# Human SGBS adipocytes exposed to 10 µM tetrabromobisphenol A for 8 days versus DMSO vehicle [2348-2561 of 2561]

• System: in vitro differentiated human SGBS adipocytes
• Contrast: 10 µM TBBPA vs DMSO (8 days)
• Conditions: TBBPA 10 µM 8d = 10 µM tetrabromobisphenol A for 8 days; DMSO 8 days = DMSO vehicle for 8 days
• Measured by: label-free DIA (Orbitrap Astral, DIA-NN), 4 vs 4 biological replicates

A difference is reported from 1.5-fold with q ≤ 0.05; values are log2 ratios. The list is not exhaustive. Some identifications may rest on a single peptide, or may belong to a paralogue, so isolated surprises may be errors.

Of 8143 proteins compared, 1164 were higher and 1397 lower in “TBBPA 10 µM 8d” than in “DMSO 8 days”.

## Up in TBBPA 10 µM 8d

| gene | log2 ratio | same direction in |
| --- | --- | --- |
| MICU3 | +0.6 | 4/4 |
| TES | +0.6 | 4/4 |
| FAM133B | +0.6 | 4/4 |
| ANKH | +0.6 | 4/4 |
| SND1 | +0.6 | 4/4 |
| RCAN1 | +0.6 | 4/4 |
| HEXD | +0.6 | 4/4 |
| CHKA | +0.6 | 4/4 |
| NFIL3 | +0.6 | 3/3 |
| ERCC8 | +0.6 | 4/4 |
| HNRNPH3 | +0.6 | 4/4 |
| PBXIP1 | +0.6 | 4/4 |
| EEF1E1 | +0.6 | 4/4 |
| CNNM3 | +0.6 | 4/4 |
| NUDT11 | +0.6 | 4/4 |
| CLN5 | +0.6 | 4/4 |
| CACNA2D1 | +0.6 | 4/4 |
| RAP2C | +0.6 | 4/4 |
| EIF2AK3 | +0.6 | 4/4 |
| FBN1 | +0.6 | 4/4 |
| MICAL1 | +0.6 | 4/4 |
| PPP1R3D | +0.6 | 4/4 |
| TMEM263 | +0.6 | 4/4 |
| HK1 | +0.6 | 4/4 |
| TMUB1 | +0.6 | 4/4 |
| TM9SF3 | +0.6 | 4/4 |
| NIPSNAP3A | +0.6 | 4/4 |
| BBS4 | +0.6 | 4/4 |

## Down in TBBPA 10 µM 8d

| gene name | log2 ratio | same direction in |
| --- | --- | --- |
| SPTLC1 | -0.7 | 4/4 |
| MRPS34 | -0.7 | 4/4 |
| MAGED1 | -0.7 | 4/4 |
| OSBPL1A | -0.7 | 4/4 |
| TEFM | -0.7 | 4/4 |
| SCAF11 | -0.7 | 4/4 |
| SMARCB1 | -0.7 | 4/4 |
| MRPS21 | -0.7 | 4/4 |
| PALS1 | -0.7 | 4/4 |
| RIN1 | -0.7 | 4/4 |
| HMG20B | -0.7 | 3/3 |
| GLG1 | -0.7 | 4/4 |
| TNFRSF1A | -0.7 | 4/4 |
| CHPF2 | -0.7 | 4/4 |
| HEPACAM | -0.7 | 4/4 |
| MAPK11 | -0.7 | 4/4 |
| UBE4B | -0.7 | 4/4 |
| NUDT16L1 | -0.7 | 4/4 |
| GPD1 | -0.7 | 4/4 |
| LRRC4C | -0.7 | 4/4 |
| GTF3C2 | -0.7 | 4/4 |
| CERS2 | -0.7 | 4/4 |
| CPM | -0.7 | 4/4 |
| MOB3A | -0.7 | 4/4 |
| ACAT2 | -0.7 | 4/4 |
| TDRKH | -0.7 | 4/4 |
| GATAD2B | -0.7 | 4/4 |
| BTBD8 | -0.7 | 4/4 |
| KIAA1143 | -0.7 | 4/4 |
| P3H1 | -0.7 | 4/4 |
| NCK1 | -0.7 | 4/4 |
| GALNT1 | -0.7 | 4/4 |
| ADAM15 | -0.7 | 4/4 |
| ACAP2 | -0.7 | 4/4 |
| MTERF3 | -0.7 | 4/4 |
| SMARCA1 | -0.7 | 4/4 |
| MTA1 | -0.7 | 4/4 |
| MAP2K5 | -0.7 | 4/4 |
| SMG9 | -0.6 | 4/4 |
| ANKRD52 | -0.6 | 4/4 |
| BCAR1 | -0.6 | 4/4 |
| POLD2 | -0.6 | 4/4 |
| MRPS28 | -0.6 | 4/4 |
| LARP4 | -0.6 | 4/4 |
| MYDGF | -0.6 | 4/4 |
| SCYL3 | -0.6 | 4/4 |
| XXYLT1 | -0.6 | 4/4 |
| NHEJ1 | -0.6 | 4/4 |
| CLASP1 | -0.6 | 4/4 |
| TRUB2 | -0.6 | 4/4 |
| PIGB | -0.6 | 3/3 |
| AGRN | -0.6 | 4/4 |
| CDH11 | -0.6 | 4/4 |
| MTRF1L | -0.6 | 4/4 |
| POLR2E | -0.6 | 4/4 |
| ELP3 | -0.6 | 4/4 |
| APIP | -0.6 | 4/4 |
| CTSF | -0.6 | 4/4 |
| AP5S1 | -0.6 | 4/4 |
| GAMT | -0.6 | 4/4 |
| TRIM68 | -0.6 | 4/4 |
| EIF4ENIF1 | -0.6 | 4/4 |
| COX7A1 | -0.6 | 4/4 |
| RBM47 | -0.6 | 3/3 |
| APOBEC3C | -0.6 | 4/4 |
| CDYL | -0.6 | 4/4 |
| SIK2 | -0.6 | 4/4 |
| LYSMD1 | -0.6 | 4/4 |
| POLDIP2 | -0.6 | 4/4 |
| MTMR14 | -0.6 | 4/4 |
| MRPS27 | -0.6 | 4/4 |
| PPP2R3A | -0.6 | 4/4 |
| COQ2 | -0.6 | 4/4 |
| TECPR2 | -0.6 | 4/4 |
| ZFYVE9 | -0.6 | 4/4 |
| CAVIN2 | -0.6 | 4/4 |
| OPA3 | -0.6 | 4/4 |
| TSKU | -0.6 | 4/4 |
| NAV1 | -0.6 | 4/4 |
| RCCD1 | -0.6 | 4/4 |
| ZNF148 | -0.6 | 4/4 |
| NUDT15 | -0.6 | 4/4 |
| TMEM219 | -0.6 | 4/4 |
| NAPEPLD | -0.6 | 4/4 |
| PCNP | -0.6 | 4/4 |
| LSM14B | -0.6 | 4/4 |
| NR3C1 | -0.6 | 4/4 |
| MRPS26 | -0.6 | 4/4 |
| ACSL3 | -0.6 | 4/4 |
| NAT1 | -0.6 | 4/4 |
| CHCHD1 | -0.6 | 4/4 |
| PSMD10 | -0.6 | 4/4 |
| GIGYF2 | -0.6 | 4/4 |
| MIGA1 | -0.6 | 4/4 |
| IRGQ | -0.6 | 4/4 |
| SAMHD1 | -0.6 | 4/4 |
| MARK2 | -0.6 | 4/4 |
| KIAA1191 | -0.6 | 4/4 |
| CRTAP | -0.6 | 4/4 |
| PRKAB1 | -0.6 | 4/4 |
| ACY1 | -0.6 | 4/4 |
| MRPS6 | -0.6 | 4/4 |
| PTRH1 | -0.6 | 4/4 |
| LONP2 | -0.6 | 4/4 |
| PARP1 | -0.6 | 4/4 |
| WDCP | -0.6 | 4/4 |
| HERC4 | -0.6 | 4/4 |
| RNF126 | -0.6 | 4/4 |
| DUSP3 | -0.6 | 4/4 |
| ADCK1 | -0.6 | 4/4 |
| MTPAP | -0.6 | 4/4 |
| MEMO1 | -0.6 | 4/4 |
| TMTC3 | -0.6 | 4/4 |
| PACS2 | -0.6 | 4/4 |
| NCOA4 | -0.6 | 4/4 |
| CDC26 | -0.6 | 3/3 |
| ISY1 | -0.6 | 4/4 |
| SPR | -0.6 | 4/4 |
| BTBD1 | -0.6 | 4/4 |
| ARPP19 | -0.6 | 4/4 |
| BNIP3 | -0.6 | 4/4 |
| NT5C3B | -0.6 | 4/4 |
| UVRAG | -0.6 | 4/4 |
| DTWD2 | -0.6 | 4/4 |
| ANKIB1 | -0.6 | 4/4 |
| NISCH | -0.6 | 4/4 |
| BDH2 | -0.6 | 4/4 |
| CNPY3 | -0.6 | 4/4 |
| DENND4A | -0.6 | 4/4 |
| TMEM100 | -0.6 | 3/3 |
| ERCC6 | -0.6 | 4/4 |
| DPP8 | -0.6 | 4/4 |
| RARS2 | -0.6 | 4/4 |
| PCBP2 | -0.6 | 4/4 |
| BLTP3A | -0.6 | 4/4 |
| RAPGEF1 | -0.6 | 4/4 |
| OGFR | -0.6 | 4/4 |
| CXorf38 | -0.6 | 4/4 |
| ERCC5 | -0.6 | 4/4 |
| PEX2 | -0.6 | 4/4 |
| PLAAT3 | -0.6 | 4/4 |
| PTPRM | -0.6 | 4/4 |
| DHX15 | -0.6 | 4/4 |
| BLVRA | -0.6 | 4/4 |
| FABP4 | -0.6 | 4/4 |
| UNC13B | -0.6 | 4/4 |
| ANK3 | -0.6 | 4/4 |
| L2HGDH | -0.6 | 4/4 |
| RALGAPB | -0.6 | 4/4 |
| HSF1 | -0.6 | 4/4 |
| SPATA20 | -0.6 | 4/4 |
| SPAG7 | -0.6 | 4/4 |
| CRTC2 | -0.6 | 4/4 |
| PRODH | -0.6 | 4/4 |
| MGAT1 | -0.6 | 4/4 |
| POLI | -0.6 | 4/4 |
| TARBP2 | -0.6 | 4/4 |
| GTF3C1 | -0.6 | 4/4 |
| LRIG2 | -0.6 | 3/3 |
| MZT2A | -0.6 | 4/4 |
| STARD13 | -0.6 | 4/4 |
| ZDHHC4 | -0.6 | 4/4 |
| LAMB2 | -0.6 | 4/4 |
| PPP2R5D | -0.6 | 4/4 |
| MAOB | -0.6 | 4/4 |
| FDPS | -0.6 | 4/4 |
| ELAPOR2 | -0.6 | 4/4 |
| CD302 | -0.6 | 4/4 |
| CNBP | -0.6 | 4/4 |
| CHST3 | -0.6 | 3/3 |
| SGCE | -0.6 | 4/4 |
| RBL2 | -0.6 | 4/4 |
| ATP1B1 | -0.6 | 4/4 |
| UBTF | -0.6 | 4/4 |
| NAGPA | -0.6 | 4/4 |
| IGFBP5 | -0.6 | 4/4 |
| RANBP10 | -0.6 | 4/4 |
| ZBTB20 | -0.6 | 4/4 |
| GCDH | -0.6 | 4/4 |
| PDIA6 | -0.6 | 4/4 |
| METTL16 | -0.6 | 4/4 |
| AZI2 | -0.6 | 4/4 |
| BIRC2 | -0.6 | 4/4 |
| DMAC2 | -0.6 | 4/4 |
| NKIRAS2 | -0.6 | 4/4 |
| COX7A2L | -0.6 | 4/4 |